Proteins co-purifying with TAP-tagged Pat1 from Saccharomyces cerevisiae, compared with a total cell extract

Pat1 is a scaffold protein that links the Lsm1-7 ring, the helicase Dhh1 and the decapping enzyme Dcp2, which helps trigger removal of the mRNA cap before 5'-to-3' decay. TAP-tagged Pat1 was purified from yeast lysates on IgG beads, and protein levels in the purified material are compared with a separately measured total protein extract.

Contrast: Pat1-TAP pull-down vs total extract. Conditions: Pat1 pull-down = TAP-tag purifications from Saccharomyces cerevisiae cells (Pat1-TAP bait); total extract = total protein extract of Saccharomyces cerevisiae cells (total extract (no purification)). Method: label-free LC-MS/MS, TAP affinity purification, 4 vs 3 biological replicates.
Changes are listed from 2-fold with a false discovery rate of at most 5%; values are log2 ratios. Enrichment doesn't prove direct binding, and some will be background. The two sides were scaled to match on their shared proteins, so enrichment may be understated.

Of 611 proteins compared, 79 were enriched.

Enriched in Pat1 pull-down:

| gene | description | log2 ratio | replicates agreeing |
| --- | --- | --- | --- |
| LSM1 | LSM1-LSM7 complex subunit LSM1 | +12.1 | 4/4 |
| LSM2 | LSM complex subunit LSM2 | +11.3 | 4/4 |
| PAT1 | Deadenylation-dependent mRNA-decapping factor PAT1 | +11.2 | 4/4 |
| LSM6 | LSM complex subunit LSM6 | +11.2 | 4/4 |
| LSM4 | LSM complex subunit LSM4 | +10.7 | 4/4 |
| LSM5 | LSM complex subunit LSM5 | +9.5 | 4/4 |
| DHH1 | ATP-dependent RNA helicase DHH1 | +9.1 | 4/4 |
| RPP1A | Large ribosomal subunit protein P1A | +8.8 | 4/4 |
| NAM7 | ATP-dependent helicase NAM7 | +7.1 | 4/4 |
| DCP2 | m7GpppN-mRNA hydrolase | +7.0 | 4/4 |
| OAF1 | Oleate-activated transcription factor 1 | +6.9 | 3/3 |
| YMR074C | Uncharacterized protein YMR074C | +6.6 | 3/3 |
| GIS2 | Zinc finger protein GIS2 | +6.6 | 3/3 |
| REX4 | RNA exonuclease 4 | +6.4 | 2/2 |
| UTP13 | U3 small nucleolar RNA-associated protein 13 | +6.2 | 2/2 |
| DEF1 | RNA polymerase II degradation factor 1 | +5.8 | 4/4 |
| DET1 | Broad-range acid phosphatase DET1 | +5.6 | 2/2 |
| UTP10 | U3 small nucleolar RNA-associated protein 10 | +5.6 | 3/3 |
| NOT5 | General negative regulator of transcription subunit 5 | +5.5 | 3/3 |
| DYN1 | Dynein heavy chain, cytoplasmic | +5.2 | 4/4 |
| DED1 | ATP-dependent RNA helicase DED1 | +5.1 | 4/4 |
| XRN1 | 5'-3' exoribonuclease 1 | +5.1 | 4/4 |
| NPL3 | Serine/arginine (SR)-type shuttling mRNA binding protein NPL3 | +5.0 | 4/4 |
| PUF4 | Pumilio homology domain family member 4 | +4.6 | 2/2 |
| HRB1 | Serine/arginine (SR)-type shuttling mRNA binding protein HRB1 | +4.5 | 4/4 |
| NAN1 | NET1-associated nuclear protein 1 | +4.5 | 3/3 |
| GCV2 | Glycine dehydrogenase (decarboxylating), mitochondrial | +4.4 | 3/3 |
| HTB2/HTB1 | Histone H2B.2 | +4.0 | 4/4 |
| NIP7 | 60S ribosome subunit biogenesis protein NIP7 | +4.0 | 3/3 |
| MRPL15 | Large ribosomal subunit protein mL57 | +3.9 | 2/2 |
| RPC40 | DNA-directed RNA polymerases I and III subunit RPAC1 | +3.7 | 4/4 |
| POP2 | Poly(A) ribonuclease POP2 | +3.7 | 2/2 |
| BBC1 | Myosin tail region-interacting protein MTI1 | +3.6 | 4/4 |
| ATP5 | ATP synthase subunit 5, mitochondrial | +3.6 | 2/2 |
| RPT5 | 26S proteasome regulatory subunit 6A | +3.6 | 4/4 |
| DCP1 | mRNA-decapping enzyme subunit 1 | +3.5 | 3/3 |
| SUP35 | Eukaryotic peptide chain release factor GTP-binding subunit | +3.5 | 4/4 |
| FOL2 | GTP cyclohydrolase 1 | +3.5 | 2/2 |
| SRO9 | RNA-binding protein SRO9 | +3.4 | 4/4 |
| GAR1 | H/ACA ribonucleoprotein complex subunit GAR1 | +3.4 | 3/3 |
| SGN1 | RNA-binding protein SGN1 | +3.3 | 3/3 |
| LSB3 | LAS seventeen-binding protein 3 | +3.1 | 2/2 |
| NRD1 | Protein NRD1 | +3.1 | 2/2 |
| PSP2 | Protein PSP2 | +3.1 | 4/4 |
| RBG1 | Ribosome-interacting GTPase 1 | +3.0 | 3/3 |
| PRP19 | Pre-mRNA-processing factor 19 | +2.9 | 2/2 |
| CDC10 | Cell division control protein 10 | +2.9 | 2/2 |
| EFR3 | Protein EFR3 | +2.9 | 2/2 |
| NOG1 | Nucleolar GTP-binding protein 1 | +2.9 | 2/2 |
| EBP2 | rRNA-processing protein EBP2 | +2.8 | 4/4 |
| MUD2 | Splicing factor MUD2 | +2.8 | 2/2 |
| MGM101 | Mitochondrial genome maintenance protein MGM101 | +2.8 | 3/3 |
| RPA34 | DNA-directed RNA polymerase I subunit RPA34 | +2.7 | 2/2 |
| RSP5 | E3 ubiquitin-protein ligase RSP5 | +2.7 | 4/4 |
| RPB4 | DNA-directed RNA polymerase II subunit RPB4 | +2.5 | 2/2 |
| CKA2 | Casein kinase II subunit alpha' | +2.5 | 2/2 |
| YNL208W | Uncharacterized protein YNL208W | +2.5 | 3/3 |
| BFR2 | Protein BFR2 | +2.5 | 2/2 |
| DBP10 | ATP-dependent RNA helicase DBP10 | +2.4 | 2/2 |
| PUB1 | Nuclear and cytoplasmic polyadenylated RNA-binding protein PUB1 | +2.4 | 4/4 |
| NAB2 | Nuclear polyadenylated RNA-binding protein NAB2 | +2.3 | 2/2 |
| NOP13 | Nucleolar protein 13 | +2.2 | 2/2 |
| PBP1 | PAB1-binding protein 1 | +2.2 | 4/4 |
| BFR1 | Nuclear segregation protein BFR1 | +2.2 | 4/4 |
| TEF1 | Elongation factor 1-alpha | +2.2 | 4/4 |
| SPN1 | Transcription factor SPN1 | +2.1 | 2/2 |
| DBP2 | ATP-dependent RNA helicase DBP2 | +2.0 | 4/4 |
| PUF6 | Pumilio homology domain family member 6 | +2.0 | 3/3 |
| RPL24B | Large ribosomal subunit protein eL24B | +1.9 | 3/3 |
| SEC28 | Coatomer subunit epsilon | +1.9 | 2/2 |
| MRD1 | Multiple RNA-binding domain-containing protein 1 | +1.8 | 3/3 |

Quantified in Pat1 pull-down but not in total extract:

| symbol | description | replicates detected |
| --- | --- | --- |
| YLR307C-A | Uncharacterized protein YLR307C-A | 4/4 |
| LSM7 | LSM complex subunit LSM7 | 4/4 |
| SNF2 | Transcription regulatory protein SNF2 | 4/4 |
| EDC3 | Enhancer of mRNA-decapping protein 3 | 4/4 |
| RPS29B | Small ribosomal subunit protein uS14B | 4/4 |
| RPL42B/RPL42A | Large ribosomal subunit protein eL42B | 4/4 |
| LSM12 | Protein LSM12 | 4/4 |
| RIM1 | Single-stranded DNA-binding protein RIM1, mitochondrial | 4/4 |

Pat1 is accompanied by Lsm1-7 ring subunits Lsm1, Lsm2, Lsm4, Lsm5 and Lsm6, with Lsm7 seen only in the purification, and by Dhh1, Dcp2, Edc3 and Xrn1, matching its role as a decapping scaffold. The NMD helicase Upf1 (NAM7) is also enriched. Interactions mediated by RNA cannot be told apart from direct binding because no nuclease treatment was applied.